**CTSE (Cathepsin E) in Homo sapiens**

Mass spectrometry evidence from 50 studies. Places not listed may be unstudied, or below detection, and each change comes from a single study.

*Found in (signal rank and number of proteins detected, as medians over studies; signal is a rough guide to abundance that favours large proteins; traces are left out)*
jejunal enteroids  rank 74 of 6700 (1 study)
intestinal organoid monolayers (Homo sapiens with microbial community)  rank 180 of 6300 (1 study)
jejunal enterocytes  rank 230 of 6200 (1 study)
jejunal mucosa  rank 380 of 6400 (1 study)
enteroids  rank 510 of 6300 (1 study)
OE19 cells  rank 440 of 3200 (1 study)
bile duct  rank 680 of 4600 (1 study)
pancreatic tumor epithelium  rank 620 of 3200 (1 study)
colon organoids  rank 740 of 4500 (2 studies, 250 to 1200)
Calu-3 cells  rank 1000 of 7400 (2 studies, 740 to 1300)
pancreatic tumor  rank 830 of 5100 (4 studies, 680 to 2800)
AGS cells  rank 860 of 5300 (3 studies, 290 to 890)
intestinal epithelial cell monolayers  rank 920 of 5500 (1 study)
Calu-3 cells (Homo sapiens with Severe acute respiratory syndrome coronavirus 2)  rank 1300 of 7400 (3 studies, 690 to 1400)
blood  rank 930 of 3400 (1 study)
pancreatic duct-like organoids  rank 1200 of 5200 (2 studies, 1100 to 1300)
infected red blood cells (Plasmodium falciparum with Homo sapiens)  rank 730 of 1900 (1 study)
metastatic pancreatic ductal adenocarcinoma tumor  rank 1700 of 7000 (1 study)
semen  rank 850 of 1800 (1 study)
esophagus  rank 2000 of 5900 (2 studies, 1700 to 2300)
pancreatic stroma  rank 2100 of 5300 (1 study)
HPAC cells  rank 1400 of 2400 (1 study)
epithelium overlying fibroblastic foci  rank 1500 of 2500 (1 study)
IMR-32 cells  rank 1700 of 3200 (1 study)
exocrine pancreas parenchyma  rank 2300 of 5900 (1 study)
Caco-2 cells  rank 2800 of 7400 (1 study)
Caco-2 cells (Homo sapiens with Severe acute respiratory syndrome coronavirus 2)  rank 2800 of 7400 (1 study)
lung tumor  rank 2700 of 6800 (2 studies, 2300 to 3100)
urinary bladder  rank 1800 of 3100 (2 studies, 870 to 2800)
lung  rank 3300 of 8800 (3 studies, 2200 to 4200)
pelvis  rank 2600 of 5400 (1 study)
gastric cancer cell lines  rank 3200 of 7500 (1 study)
Huh7 cells  rank 3500 of 9000 (4 studies, 1600 to 6600)
vertebra  rank 2800 of 5700 (1 study)
rectal cancer  rank 2600 of 4000 (1 study)
colon  rank 2800 of 4800 (1 study)
imBMEP-A cells  rank 2400 of 3500 (1 study)
skull  rank 3200 of 5100 (1 study)
pelvis bone marrow  rank 3400 of 5500 (1 study)
vertebra bone marrow  rank 3700 of 5400 (1 study)
iPSC-derived cardiomyocytes  rank 4100 of 6500 (1 study)
colorectal tumor  rank 5300 of 10000 (1 study)
LS180 cells  rank 7600 of 11000 (1 study)

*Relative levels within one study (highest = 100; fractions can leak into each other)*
Huh7 cells 100, HuH-6 cells 43, HuH-1 cells 7, Hep3B cells 6, down to SNU-182 cells 2
Huh7 cells 100, Huh-6 cells 43, HuH-1 cells 7, Hep3B cells 6, down to SNU-182 cells 2

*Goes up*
TGF-β1 (2 ng/ml, days 7-13) vs untreated, both at day 13 — primary human alveolar type 2 epithelial cells cultured in decellularized human lung slices (newly synthesized proteins) — quantified only in TGF-β1 day 13 (n=4)
perihilar cholangiocarcinoma vs intrahepatic cholangiocarcinoma on normal liver — fresh-frozen tumour tissue from patients with liver or bile duct cancers — 58x (n=5)
neoplastic parenchyma vs histologically healthy acinar parenchyma — microdissected parenchymal regions of pancreas from pancreatic ductal adenocarcinoma patients — 4.9x (n=9)
day 7 vs day 0 of differentiation — human imBMEP-A immortalized bone marrow erythroid progenitor cells — 2.4x (n=8)
day 9 of differentiation vs day 0 iPSCs — human Ff-I01 iPSCs differentiated into hepatocyte-like cells in 2D culture — 2.3x (n=3)
day 11 of differentiation vs day 0 iPSCs — human Ff-I01 iPSCs differentiated into hepatocyte-like cells in 2D culture — 14x (n=3)
day 13 of differentiation vs day 0 iPSCs — human Ff-I01 iPSCs differentiated into hepatocyte-like cells in 2D culture — 26x (n=3)
day 17 of differentiation vs day 0 iPSCs — human Ff-I01 iPSCs differentiated into hepatocyte-like cells in 2D culture — 23x (n=2)
day 21 of differentiation vs day 0 iPSCs — human Ff-I01 iPSCs differentiated into hepatocyte-like cells in 2D culture — 10x (n=3)
apical-out suspension culture vs Matrigel culture, both in differentiation medium for 6 days — human jejunal enteroids derived from adult stem cells — 1.6x (n=4)
day 59 duct-like organoids vs day 13 pancreatic progenitors — pancreatic cells differentiated in vitro from human embryonic stem cell line HUES8 — 100x (n=3)

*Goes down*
squamous cell carcinoma vs adenocarcinoma — early-stage non-small cell lung cancer tumours — 1.6x (n=32)
stage T2-T3 grade 3 vs stage Ta grade 1 tumours — urothelial bladder cancer tissue from patients — 3.2x (n=6)

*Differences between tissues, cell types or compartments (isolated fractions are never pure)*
epithelium overlying fibroblastic foci vs IPF alveoli — laser-capture microdissected formalin-fixed lung tissue from humans — 2x higher (n=11)
stroma vs tumor epithelium — Homo sapiens — 13x lower (n=15)